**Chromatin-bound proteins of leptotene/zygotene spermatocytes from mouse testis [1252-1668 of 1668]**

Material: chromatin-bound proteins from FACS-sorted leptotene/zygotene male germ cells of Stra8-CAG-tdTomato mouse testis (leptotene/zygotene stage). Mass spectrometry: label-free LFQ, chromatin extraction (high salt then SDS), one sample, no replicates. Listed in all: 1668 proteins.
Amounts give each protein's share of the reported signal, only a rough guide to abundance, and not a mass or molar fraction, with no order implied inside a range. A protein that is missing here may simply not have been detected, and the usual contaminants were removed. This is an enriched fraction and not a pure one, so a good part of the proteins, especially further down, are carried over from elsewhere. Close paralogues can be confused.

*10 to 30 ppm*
symbol	description	annotated_in
Acot8	Acyl-coenzyme A thioesterase 8	peroxisome
Aebp2	Zinc finger protein AEBP2	nucleus
Aff4	AF4/FMR2 family member 4	nucleus and chromosome
Anp32b	Acidic leucine-rich nuclear phosphoprotein 32 family member B	nucleus
Aplf	Aprataxin and PNK-like factor	nucleus and chromosome
Arpc4	Actin-related protein 2/3 complex subunit 4	cytoplasm and cytoskeleton
Atad2b	ATPase family, AAA domain containing 2B	
Atf2	Cyclic AMP-dependent transcription factor ATF-2	nucleus and cytoplasm
Atp6v1b2	V-type proton ATPase subunit B, brain isoform	apical cell membrane and melanosome
Bcas2	Pre-mRNA-splicing factor SPF27	nucleus and nucleolus
Bcl7b	B-cell CLL/lymphoma 7 protein family member B	
Bltp1	Bridge-like lipid transfer protein family member 1	cell membrane and endoplasmic reticulum
Brca1	Breast cancer type 1 susceptibility protein homolog	nucleus and chromosome
Brd8	Bromodomain-containing protein 8	nucleus
C2cd5	C2 domain-containing protein 5	cytoplasmic vesicle membrane and cytoplasm
Ccdc138	Coiled-coil domain-containing protein 138	
Cenpf	Centromere protein F	
Cenpi	Centromere protein I	nucleus and chromosome
Cenpl	Centromere protein L	nucleus and chromosome
Cep85	Centrosomal protein of 85 kDa	cytoplasm and cytoskeleton
Chd1l	Chromodomain-helicase-DNA-binding protein 1-like	nucleus and chromosome
Chid1	Chitinase domain-containing protein 1	secreted and lysosome
Ciz1	CDKN1A interacting zinc finger protein 1	
Cmtr1	Cap-specific mRNA (nucleoside-2'-O-)-methyltransferase 1	nucleus
Cnot3	CCR4-NOT transcription complex subunit 3	nucleus and cytoplasm
Cstf2t	Cleavage stimulation factor subunit 2 tau variant	nucleus
Cul2	Cullin-2	nucleus
Dad1	Dolichyl-diphosphooligosaccharide--protein glycosyltransferase subunit DAD1	endoplasmic reticulum
Ddx19b	RNA helicase	
Dhx58	ATP-dependent RNA helicase DHX58	cytoplasm
Dlst	Dihydrolipoyllysine-residue succinyltransferase component of 2-oxoglutarate dehydrogenase complex, mitochondrial	mitochondrion and nucleus
Dnajc10	DnaJ homolog subfamily C member 10	endoplasmic reticulum
Dnajc8	DnaJ homolog subfamily C member 8	nucleus
Donson	Protein downstream neighbor of Son	nucleus
Dpf2	Zinc finger protein ubi-d4	nucleus and cytoplasm
Dtd1	D-aminoacyl-tRNA deacylase 1	nucleus and cytoplasm
Edc3	Enhancer of mRNA-decapping protein 3	cytoplasm and p-body
Eif2b3	Translation initiation factor eIF2B subunit gamma	
Eif2b4	Translation initiation factor eIF2B subunit delta	cytoplasm and cytosol
Eif4e	Eukaryotic translation initiation factor 4E	cytoplasm and p-body
Fancd2	Fanconi anemia group D2 protein homolog	nucleus
Fbxo28	F-box only protein 28	chromosome and centromere
Flii	Protein flightless-1 homolog	nucleus and cytoplasm
Gemin2	Gem-associated protein 2	nucleus and gem
Gkap1	G kinase-anchoring protein 1	Golgi
Glud1	Glutamate dehydrogenase 1, mitochondrial	mitochondrion and endoplasmic reticulum
Gmps	GMP synthase [glutamine-hydrolyzing]	cytoplasm and cytosol
Gtf2f2	General transcription factor IIF subunit 2	nucleus
Gtpbp1	GTP-binding protein 1	cytoplasm
Hdgf	Hepatoma-derived growth factor	nucleus and cytoplasm
Incenp	Inner centromere protein	chromosome and centromere
Ints11	Integrator complex subunit 11	nucleus and cytoplasm
Ints14	Integrator complex subunit 14	nucleus
Ints6	Integrator complex subunit 6	nucleus and chromosome
Ints9	Integrator complex subunit 9	nucleus and cytoplasm
Isg20l2	Interferon-stimulated 20 kDa exonuclease-like 2	nucleus and nucleolus
Jmjd1c	Probable JmjC domain-containing histone demethylation protein 2C	nucleus
Kiaa2013	Uncharacterized protein KIAA2013	membrane
Kpna4	Importin subunit alpha-3	cytoplasm and nucleus
Lsm6	U6 snRNA-associated Sm-like protein LSm6	cytoplasm and nucleus
Mad1l1	Mitotic spindle assembly checkpoint protein MAD1	nucleus and chromosome
Mark3	MAP/microtubule affinity-regulating kinase 3	cell membrane and cell projection
Mbtd1	MBT domain-containing protein 1	nucleus and chromosome
Meig1	Meiosis-expressed gene 1 protein	
Metap2	Methionine aminopeptidase 2	cytoplasm
Mettl16	RNA N(6)-adenosine-methyltransferase METTL16	nucleus and cytoplasm
Morf4l1	Mortality factor 4-like protein 1	nucleus
Mov10	Putative helicase MOV-10	cytoplasm and p-body
Ndufs1	NADH-ubiquinone oxidoreductase 75 kDa subunit, mitochondrial	mitochondrion
Nepro	Nucleolus and neural progenitor protein	nucleus and nucleolus
Nfrkb	Nuclear factor related to kappa-B-binding protein	nucleus
Nktr	NK-tumor recognition protein	cell membrane
Nle1	Notchless protein homolog 1	nucleus and nucleolus
Nsmce1	Non-structural maintenance of chromosomes element 1 homolog	nucleus and chromosome
Nudt16l1	Tudor-interacting repair regulator protein	nucleus
Otud6a	OTU domain-containing protein 6A	
Pacrgl	PACRG-like protein	
Paxbp1	PAX3- and PAX7-binding protein 1	nucleus
Pbrm1	Protein polybromo-1	nucleus
Pde8a	High affinity cAMP-specific and IBMX-insensitive 3',5'-cyclic phosphodiesterase 8A	
Pgap1	GPI inositol-deacylase	endoplasmic reticulum
Phf10	PHD finger protein 10	nucleus
Pi4ka	Phosphatidylinositol 4-kinase alpha	cytoplasm and cell membrane
Plekha5	Pleckstrin homology domain containing, family A member 5	
Pnisr	Arginine/serine-rich protein PNISR	nucleus
Polr1e	DNA-directed RNA polymerase I subunit RPA49	nucleus and nucleolus
Pot1	Protection of telomeres protein 1	nucleus and chromosome
Ppp2r1b	Serine/threonine-protein phosphatase 2A 65 kDa regulatory subunit A beta isoform	
Prdm2	PR domain zinc finger protein 2	
Psma2	Proteasome subunit alpha type-2	cytoplasm and nucleus
Psma5	Proteasome subunit alpha type-5	cytoplasm and nucleus
Psmb1	Proteasome subunit beta type-1	cytoplasm and nucleus
Psmb4	Proteasome subunit beta type-4	cytoplasm and nucleus
Psmd1	26S proteasome non-ATPase regulatory subunit 1	
Pwp1	Periodic tryptophan protein 1 homolog	nucleus and nucleolus
Rad23b	UV excision repair protein RAD23 homolog B	nucleus and cytoplasm
Rad54b	DNA repair and recombination protein RAD54B	nucleus
Rai14	Ankycorbin	cytoplasm and cytoskeleton
Rbbp8	DNA endonuclease RBBP8	nucleus and chromosome
Rbm26	RNA-binding protein 26	
Rbm33	RNA-binding protein 33	nucleus and cytoplasm
Rbm44	RNA-binding protein 44	cytoplasm
Rexo5	RNA exonuclease 5	
Rnf17	RING finger protein 17	cytoplasm and nucleus
Sap30bp	SAP30-binding protein	nucleus
Scai	Protein SCAI	membrane and nucleus
Sec62	Translocation protein SEC62	endoplasmic reticulum
Senp3	Sentrin-specific protease 3	nucleus and nucleolus
Serf2	Small EDRK-rich factor 2	
Set	Protein SET	cytoplasm and cytosol
Setd1a	Histone-lysine N-methyltransferase SETD1A	nucleus and chromosome
Slu7	Pre-mRNA-splicing factor SLU7	nucleus and cytoplasm
Smpd4	Sphingomyelin phosphodiesterase 4	endoplasmic reticulum and Golgi
Spryd7	SPRY domain-containing protein 7	
Srcap	Snf2-related CREBBP activator protein	
Srp72	Signal recognition particle subunit SRP72	
Sun1	SUN domain-containing protein 1	nucleus and cytoplasmic vesicle
Supt4h1b/Supt4h1a	Transcription elongation factor SPT4-B	nucleus
Tacc3	Transforming acidic coiled-coil-containing protein 3	cytoplasm and cytoskeleton
Taf3	Transcription initiation factor TFIID subunit 3	nucleus
Tbl1xr1	F-box-like/WD repeat-containing protein TBL1XR1	nucleus
Tdrd3	Tudor domain-containing protein 3	cytoplasm and nucleus
Tdrkh	Tudor and KH domain-containing protein	cytoplasm and mitochondrion
Tesmin	Tesmin	cytoplasm and nucleus
Thoc2l	THO complex subunit 2	
Tma16	Translation machinery-associated protein 16	nucleus
Tubg1/Tubg2	Tubulin gamma-1 chain	cytoplasm and cytoskeleton
Ubap2	Ubiquitin-associated protein 2	nucleus and chromosome
Ubr5	E3 ubiquitin-protein ligase UBR5	nucleus and cytoplasm
Uimc1	BRCA1-A complex subunit RAP80	nucleus
Upf2	Regulator of nonsense transcripts 2	cytoplasm and perinuclear region
Wapl	Wings apart-like protein homolog	nucleus and chromosome
Wrap53	Telomerase Cajal body protein 1	nucleus and cajal body
Xrcc4	DNA repair protein XRCC4	nucleus and chromosome
Yme1l1	ATP-dependent zinc metalloprotease YME1L1	mitochondrion

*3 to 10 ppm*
gene_name	name	annotated_in
Abce1	ATP-binding cassette sub-family E member 1	cytoplasm and mitochondrion
Acad10	Acyl-CoA dehydrogenase family member 10	
Actr1a	Alpha-centractin	cytoplasm and cytoskeleton
Adad1	Adenosine deaminase domain-containing protein 1	nucleus
Agfg1	Arf-GAP domain and FG repeat-containing protein 1	nucleus and cytoplasmic vesicle
Anln	Anillin	nucleus and cytoplasm
Anxa11	Annexin A11	cytoplasm and melanosome
Ap1m1	AP-1 complex subunit mu-1	Golgi and cytoplasmic vesicle
Ap3b1	AP-3 complex subunit beta-1	cytoplasmic vesicle and clathrin-coated vesicle membrane
Ap3d1	AP-3 complex subunit delta-1	cytoplasm and Golgi
Arid2	AT-rich interactive domain-containing protein 2	nucleus
Armc8	Armadillo repeat-containing protein 8	nucleus and cytoplasm
Atp5f1c	ATP synthase F(1) complex subunit gamma, mitochondrial	mitochondrion
Baiap2	BAR/IMD domain-containing adapter protein 2	cytoplasm and membrane
Banp	Protein BANP	nucleus and cytoplasm
Bend2	BEN domain containing 2	
Brd7	Bromodomain-containing protein 7	nucleus and chromosome
Brix1	Ribosome biogenesis protein BRX1 homolog	nucleus and nucleolus
Bsg	Basigin	cell membrane and photoreceptor inner segment
Bud31	Protein BUD31 homolog	nucleus
Cabin1	Calcineurin-binding protein cabin-1	
Carnmt1	Carnosine N-methyltransferase	cytoplasm and cytosol
Casc3	Protein CASC3	cytoplasm and perinuclear region
Ccnh	Cyclin-H	nucleus
Ccnt2	Cyclin-T2	cytoplasm and perinuclear region
Cdc23	Cell division cycle protein 23 homolog	
Cdk9	Cyclin-dependent kinase 9	nucleus and cytoplasm
Cenpp	Centromere protein P	nucleus and chromosome
Cenpt	Centromere protein T	nucleus and chromosome
Cep290	Centrosomal protein of 290 kDa	cytoplasm and cytoskeleton
Cep295	Centrosomal protein of 295 kDa	cytoplasm and cytoskeleton
Cggbp1	CGG triplet repeat-binding protein 1	nucleus
Ckap4	Cytoskeleton-associated protein 4	endoplasmic reticulum and cell membrane
Clgn	Calmegin	endoplasmic reticulum
Clp1	Polyribonucleotide 5'-hydroxyl-kinase Clp1	nucleus
Clta	Clathrin light chain A	cytoplasmic vesicle membrane and membrane
Cpne1	Copine-1	nucleus and cytoplasm
Cse1l	Exportin-2	cytoplasm and nucleus
Ctc1	CST complex subunit CTC1	nucleus and chromosome
Cul1	Cullin-1	
Cul4a	Cullin-4A	
Cwc25	Pre-mRNA-splicing factor CWC25 homolog	nucleus
Cycs	Cytochrome c, somatic	mitochondrion
Dnajb1	DnaJ homolog subfamily B member 1	cytoplasm and nucleus
Dnajc3	DnaJ homolog subfamily C member 3	endoplasmic reticulum
Dnm2	Dynamin-2	cytoplasm and cytoskeleton
Dock7	Dedicator of cytokinesis protein 7	cell projection and axon
Dync1i2	Cytoplasmic dynein 1 intermediate chain 2	cytoplasm and cytoskeleton
Ect2	Protein ECT2	nucleus and cytoplasm
Eif3j1/Eif3j2	Eukaryotic translation initiation factor 3 subunit J-A	cytoplasm
Eif3m	Eukaryotic translation initiation factor 3 subunit M	cytoplasm
Eif4b	Eukaryotic translation initiation factor 4B	
Eif4g1	Eukaryotic translation initiation factor 4 gamma 1	cytoplasm and nucleus
Eif4g2	Eukaryotic translation initiation factor 4 gamma 2	
Eif4g3	Eukaryotic translation initiation factor 4 gamma, 3	
Elp2	Elongator complex protein 2	cytoplasm and nucleus
Emc1	ER membrane protein complex subunit 1	endoplasmic reticulum
Eml4	Echinoderm microtubule-associated protein-like 4	cytoplasm and cytoskeleton
Epb41l5	Band 4.1-like protein 5	cytoplasm and cell junction
Eps15l1	Epidermal growth factor receptor substrate 15-like 1	cell membrane and nucleus
Espl1	Separin	cytoplasm and nucleus
Fam91a1	Protein FAM91A1	Golgi and cytoplasmic vesicle
Fanci	Fanconi anemia group I protein homolog	nucleus and cytoplasm
Fibp	Acidic fibroblast growth factor intracellular-binding protein	nucleus and endomembrane system
Gcn1	Stalled ribosome sensor GCN1	cytoplasm
Gle1	mRNA export factor GLE1	nucleus and cytoplasm
Gpatch11	G patch domain-containing protein 11	chromosome and centromere
Gpbp1	Vasculin	nucleus
Gsk3a	Glycogen synthase kinase-3 alpha	
Gtf2e2	General transcription factor IIE subunit 2	nucleus
Gtf3c1	General transcription factor 3C polypeptide 1	nucleus
Gtf3c4	General transcription factor 3C polypeptide 4	nucleus
Haus6	HAUS augmin-like complex, subunit 6	
Hbs1l	HBS1-like protein	cytoplasm
Hdlbp	Vigilin	cytoplasm and nucleus
Hexa	Beta-hexosaminidase subunit alpha	lysosome
Hmg20a	High mobility group protein 20A	nucleus
Hmmr	Hyaluronan mediated motility receptor	cell surface and cytoplasm
Hsd17b10	3-hydroxyacyl-CoA dehydrogenase type-2	mitochondrion
Hsf5	Heat shock factor protein 5	nucleus and chromosome
Hspa4l	Heat shock 70 kDa protein 4L	cytoplasm and nucleus
Hyou1	Hypoxia up-regulated protein 1	endoplasmic reticulum
Ift140	Intraflagellar transport protein 140 homolog	cytoplasm and cytoskeleton
Ift172	Intraflagellar transport protein 172 homolog	cell projection and cilium
Iho1	Interactor of HORMAD1 protein 1	chromosome
Ino80c	INO80 complex subunit C	nucleus
Ints10	Integrator complex subunit 10	nucleus
Ints5	Integrator complex subunit 5	nucleus and cytoplasm
Iqcd	Dynein regulatory complex protein 10	cytoplasm and cytoskeleton
Kdm3a	Lysine-specific demethylase 3A	cytoplasm and nucleus
Kif11	Kinesin-like protein KIF11	cytoplasm and cytoskeleton
Kif27	Kinesin-like protein KIF27	cytoplasm and cytoskeleton
Kmt5c	Histone-lysine N-methyltransferase KMT5C	nucleus and chromosome
Kntc1	Kinetochore-associated protein 1	cytoplasm and nucleus
Kpna6	Importin subunit alpha-7	cytoplasm
Lemd2	LEM domain-containing protein 2	nucleus and cytoplasm
Leng8	Leukocyte receptor cluster member 8 homolog	
Lrrc47	Leucine-rich repeat-containing protein 47	
Lrrc49	Leucine-rich repeat-containing protein 49	cytoplasm and cytoskeleton
Lsm12	Protein LSM12	cytoplasm
Ltv1	Protein LTV1 homolog	
Ly6k	Lymphocyte antigen 6K	secreted and cytoplasm
Map1s	Microtubule-associated protein 1S	nucleus and cytoplasm
Mau2	MAU2 chromatid cohesion factor homolog	nucleus and nucleoplasm
Mdh2	Malate dehydrogenase, mitochondrial	mitochondrion
Med1	Mediator of RNA polymerase II transcription subunit 1	nucleus
Mettl3	N(6)-adenosine-methyltransferase catalytic subunit METTL3	nucleus and cytoplasm
Mindy4	Probable ubiquitin carboxyl-terminal hydrolase MINDY-4	
Mios	GATOR2 complex protein MIOS	lysosome
Mis18bp1	Mis18-binding protein 1	nucleus and chromosome
Mpc2	Mitochondrial pyruvate carrier 2	mitochondrion
Mprip	Myosin phosphatase Rho-interacting protein	cytoplasm and cytoskeleton
Mrgbp	MRG/MORF4L-binding protein	nucleus
Mtch2	Mitochondrial carrier homolog 2	mitochondrion
Mtco2	Cytochrome c oxidase subunit 2	mitochondrion
Mtmr2	Phosphatidylinositol-3,5-bisphosphate 3-phosphatase MTMR2	cytoplasm and early endosome membrane
Mtpap	Poly(A) RNA polymerase, mitochondrial	cytoplasm and mitochondrion
Mybl1	Myb-related protein A	nucleus
Myl12b	Myosin regulatory light chain 12B	
Myo9a	Unconventional myosin-IXa	membrane and cytoplasm
Naa15/Naa16	N-alpha-acetyltransferase 15, NatA auxiliary subunit	cytoplasm and nucleus
Naa35	N-alpha-acetyltransferase 35, NatC auxiliary subunit	cytoplasm
Ncapd2	Condensin complex subunit 1	nucleus and cytoplasm
Ncapg2	Condensin-2 complex subunit G2	nucleus
Ndufv1	NADH dehydrogenase [ubiquinone] flavoprotein 1, mitochondrial	mitochondrion
Nelfa	Negative elongation factor A	nucleus
Nfatc2ip	NFATC2-interacting protein	nucleus and cytoplasm
Nfxl1	Nuclear transcription factor, X-box binding-like 1	
Nkiras2	NF-kappa-B inhibitor-interacting Ras-like protein 2	cytoplasm
Nmt1	Glycylpeptide N-tetradecanoyltransferase 1	cytoplasm and cytosol
Noc3l	Nucleolar complex protein 3 homolog	nucleus and nucleolus
Nol7	U3 small nucleolar RNA-associated protein NOL7	nucleus and nucleolus
Nomo1	BOS complex subunit NOMO1	endoplasmic reticulum
Nploc4	Nuclear protein localization protein 4 homolog	cytoplasm and cytosol
Nr2c2	Nuclear receptor subfamily 2 group C member 2	nucleus
Nsmce4a	Non-structural maintenance of chromosomes element 4	
Nup42	Nucleoporin NUP42	nucleus and nuclear pore complex
Odf2	Outer dense fiber protein 2	cytoplasm and cytoskeleton
Ogg1	N-glycosylase/DNA lyase	nucleus and nucleoplasm
Osbpl8	Oxysterol-binding protein-related protein 8	endoplasmic reticulum and nucleus
P4hb	Protein disulfide-isomerase	endoplasmic reticulum and melanosome
Paat	ATPase PAAT	cytoplasm and mitochondrion
Parg	Poly(ADP-ribose) glycohydrolase	nucleus
Parp2	Poly [ADP-ribose] polymerase 2	nucleus and chromosome
Pcf11	Pre-mRNA cleavage complex 2 protein Pcf11	nucleus
Pdia4	Protein disulfide-isomerase A4	endoplasmic reticulum and melanosome
Pdia6	Protein disulfide-isomerase A6	endoplasmic reticulum and cell membrane
Phf1	PHD finger protein 1	
Phf2	Lysine-specific demethylase PHF2	nucleus and nucleolus
Pias4	E3 SUMO-protein ligase PIAS4	nucleus and pml body
Pibf1	Progesterone immunomodulatory binding factor 1	
Picalm	Phosphatidylinositol-binding clathrin assembly protein	cell membrane and membrane
Pisd	Phosphatidylserine decarboxylase proenzyme, mitochondrial	mitochondrion and cytoplasm
Pold3	DNA polymerase delta subunit 3	cytoplasm and nucleus
Polr1g	DNA-directed RNA polymerase I subunit RPA34	nucleus and nucleolus
Pot1b	Protection of telomeres protein 1	
Ppil2	RING-type E3 ubiquitin-protein ligase PPIL2	nucleus
Ppp1r12b	Protein phosphatase 1 regulatory subunit 12B	cytoplasm and cytoskeleton
Prcc	Papillary Renal Cell carcinoma (Translocation-associated)	
Prkdc	DNA-dependent protein kinase catalytic subunit	nucleus and nucleolus
Prpf40b	Pre-mRNA-processing factor 40 homolog B	nucleus
Psma4	Proteasome subunit alpha type-4	cytoplasm and nucleus
Psma8/Psma7	Proteasome subunit alpha type-8	nucleus
Psmb3	Proteasome subunit beta type-3	cytoplasm and nucleus
Psmc1	26S proteasome regulatory subunit 4	cytoplasm and nucleus
Psmc3	26S proteasome regulatory subunit 6A	cytoplasm and nucleus
Psmc4	26S proteasome regulatory subunit 6B	cytoplasm and nucleus
Psmd11	26S proteasome non-ATPase regulatory subunit 11	
Psmd3	26S proteasome non-ATPase regulatory subunit 3	
Psmd6	26S proteasome non-ATPase regulatory subunit 6	
Psmd7	26S proteasome non-ATPase regulatory subunit 7	
Rad51ap1	RAD51-associated protein 1	chromosome and nucleus
Ranbp9	Ran-binding protein 9	cytoplasm and cell membrane
Rapgef6	Rap guanine nucleotide exchange factor (GEF) 6	
Raver1	Ribonucleoprotein PTB-binding 1	nucleus and cytoplasm
Rbm12b2	RNA-binding protein 12B-B	
Rbm45	RNA-binding protein 45	cytoplasm and nucleus
Rec8	Meiotic recombination protein REC8 homolog	nucleus and chromosome
Rmi1	RecQ-mediated genome instability protein 1	nucleus
Rnf20	E3 ubiquitin-protein ligase BRE1A	nucleus
Rnf6	E3 ubiquitin-protein ligase RNF6	nucleus and cytoplasm
Rpa3	Replication protein A 14 kDa subunit	nucleus
Rprd1a	Regulation of nuclear pre-mRNA domain-containing protein 1A	nucleus
Rps17	Small ribosomal subunit protein eS17	cytoplasm and nucleus
RTRAF	RNA transcription, translation and transport factor protein	nucleus and cytoplasm
Samd4b	Protein Smaug homolog 2	cytoplasm and nucleus
Sbf1	Myotubularin-related protein 5	cytoplasm and perinuclear region
Scaf8	SR-related and CTD-associated factor 8	nucleus
Sdcbp	Syntenin-1	cell junction and focal adhesion
Sec11a	Signal peptidase complex catalytic subunit SEC11A	endoplasmic reticulum
Senp2	Sentrin-specific protease 2	nucleus and nuclear pore complex
Sepsecs	O-phosphoseryl-tRNA(Sec) selenium transferase	cytoplasm
Setd2	Histone-lysine N-methyltransferase SETD2	nucleus and chromosome
Setx	Probable helicase senataxin	nucleus and nucleoplasm
Shmt2	Serine hydroxymethyltransferase, mitochondrial	mitochondrion and cytoplasm
Sin3a	Paired amphipathic helix protein Sin3a	nucleus and nucleolus
Slain2	SLAIN motif-containing protein 2	cytoplasm and cytoskeleton
Slc4a1ap	Solute carrier family 4 (anion exchanger), member 1, adaptor protein	
Slf1	SMC5-SMC6 complex localization factor protein 1	nucleus and cytoplasm
Smarcd1	SWI/SNF-related matrix-associated actin-dependent regulator of chromatin subfamily D member 1	nucleus
Smg6	Telomerase-binding protein EST1A	nucleus and nucleolus
Smn1	Survival motor neuron protein	nucleus and gem
Snrnp35	U11/U12 small nuclear ribonucleoprotein 35 kDa protein	nucleus
Spen	Msx2-interacting protein	nucleus
Srp54	Signal recognition particle subunit SRP54	nucleus and cytoplasm
St13	Hsc70-interacting protein	cytoplasm
Stoml2	Stomatin-like protein 2, mitochondrial	cell membrane and mitochondrion
Stub1	E3 ubiquitin-protein ligase CHIP	cytoplasm and nucleus
Suds3	Sin3 histone deacetylase corepressor complex component SDS3	nucleus
Syce1	Synaptonemal complex central element protein 1	nucleus and chromosome
Tars1	Threonine--tRNA ligase 1, cytoplasmic	cytoplasm
Tax1bp1	Tax1-binding protein 1 homolog	cytoplasm and mitochondrion
Tbc1d10b	TBC1 domain family member 10B	cytoplasm
Tcea1	Transcription elongation factor A protein 1	nucleus
Tefm	Transcription elongation factor, mitochondrial	mitochondrion
Tfb1m	Dimethyladenosine transferase 1, mitochondrial	mitochondrion
Tmco1	Calcium load-activated calcium channel	endoplasmic reticulum and Golgi
Tmem214	Transmembrane protein 214	endoplasmic reticulum
Tomm70	Mitochondrial import receptor subunit TOM70	mitochondrion
Top3a	DNA topoisomerase 3-alpha	mitochondrion
Top3b	DNA topoisomerase 3-beta-1	
Topaz1	Protein TOPAZ1	cytoplasm and cytosol
Trim24	Transcription intermediary factor 1-alpha	nucleus and cytoplasm
Trip13	Pachytene checkpoint protein 2 homolog	
Tuba1a/Tuba1c/Tuba1b/…	Tubulin alpha-1A chain	cytoplasm and cytoskeleton
Tubgcp2	Gamma-tubulin complex component 2	cytoplasm and cytoskeleton
Txnl1	Thioredoxin-like protein 1	cytoplasm and nucleus
Txnrd3	Thioredoxin reductase 3	cytoplasm and nucleus
Ubac2	Ubiquitin-associated domain-containing protein 2	endoplasmic reticulum
Ufd1	Ubiquitin recognition factor in ER-associated degradation protein 1	nucleus and cytoplasm
Ufl1	E3 UFM1-protein ligase 1	endoplasmic reticulum and cytoplasm
Uhrf2	E3 ubiquitin-protein ligase UHRF2	nucleus and chromosome
Vapb	Vesicle-associated membrane protein-associated protein B	endoplasmic reticulum
Wbp4	WW domain-binding protein 4	nucleus
Yars1	Tyrosine--tRNA ligase, cytoplasmic	cytoplasm and nucleus
Yeats4	YEATS domain-containing protein 4	nucleus
Zcchc8	Zinc finger CCHC domain-containing protein 8	nucleus and nucleoplasm
Zcrb1	Zinc finger CCHC-type and RNA-binding motif-containing protein 1	nucleus and nucleoplasm
Zfp512b	Zinc finger protein 512B	
Zgpat	Zinc finger CCCH-type with G patch domain-containing protein	nucleus
Zmym4	Zinc finger MYM-type protein 4	
Znf541	Zinc finger protein 541	nucleus
Znf598	E3 ubiquitin-protein ligase ZNF598	cytoplasm and cytosol
Znf609	Zinc finger protein 609	nucleus
Znf800	Zinc finger protein 800	nucleus
Znf821	Zinc finger protein 821	nucleus
Zp3r	Zona pellucida sperm-binding protein 3 receptor	cytoplasmic vesicle and secretory vesicle

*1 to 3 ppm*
symbol	name	annotated_in
Brd1	Bromodomain-containing protein 1	nucleus and chromosome
Brdt	Bromodomain testis-specific protein	nucleus
Cyb5r3	NADH-cytochrome b5 reductase 3	endoplasmic reticulum and mitochondrion
Dhrs7b	Dehydrogenase/reductase SDR family member 7B	endoplasmic reticulum
Dld	Dihydrolipoyl dehydrogenase, mitochondrial	mitochondrion and nucleus
Dmxl2	DmX-like protein 2	cytoplasmic vesicle and secretory vesicle
Dock6	Dedicator of cytokinesis protein 6	cytoplasm and perinuclear region
Elp3	Elongator complex protein 3	cytoplasm and nucleus
Epc1	Enhancer of polycomb homolog 1	nucleus and cytoplasm
Gatad1	GATA zinc finger domain-containing protein 1	nucleus
Gps1	COP9 signalosome complex subunit 1	cytoplasm and nucleus
Hacd3	Very-long-chain (3R)-3-hydroxyacyl-CoA dehydratase 3	endoplasmic reticulum
Ibtk	Inhibitor of Bruton tyrosine kinase	cytoplasm and membrane
Kdm2b	Lysine-specific demethylase 2B	nucleus and nucleolus
Kdm5b	Lysine-specific demethylase 5B	nucleus
Kif18b	Kinesin-like protein KIF18B	nucleus and cytoplasm
Mbd3	Methyl-CpG-binding domain protein 3	nucleus and chromosome
Mov10l1	RNA helicase Mov10l1	cytoplasm
Nthl1	Endonuclease III-like protein 1	nucleus and mitochondrion
Phf3	PHD finger protein 3	
Pigs	GPI-anchor transamidase component PIGS	endoplasmic reticulum
Rars2	Probable arginine--tRNA ligase, mitochondrial	mitochondrion
Rpap3	RNA polymerase II-associated protein 3	
Rprd1b	Regulation of nuclear pre-mRNA domain-containing protein 1B	nucleus
Rprd2	Regulation of nuclear pre-mRNA domain-containing protein 2	
Traf3ip1	TRAF3-interacting protein 1	cytoplasm and cytoskeleton
Trim33	E3 ubiquitin-protein ligase TRIM33	nucleus
Usp9y/Usp9x	Ubiquitin carboxyl-terminal hydrolase 9Y	
Utp14b	U3 small nucleolar RNA-associated protein 14 homolog B	nucleus and nucleolus
Vrk2	Serine/threonine-protein kinase VRK2	cytoplasm and endoplasmic reticulum
Zmym2	Zinc finger MYM-type protein 2	nucleus
Znf131	Zinc finger protein 131	nucleus
Zwilch	Protein zwilch homolog	chromosome and centromere

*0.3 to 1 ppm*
symbol	description	annotated_in
Fyco1	FYVE and coiled-coil domain-containing protein 1	cytoplasmic vesicle and autophagosome
Mcm3ap	Germinal-center associated nuclear protein	cytoplasm and nucleus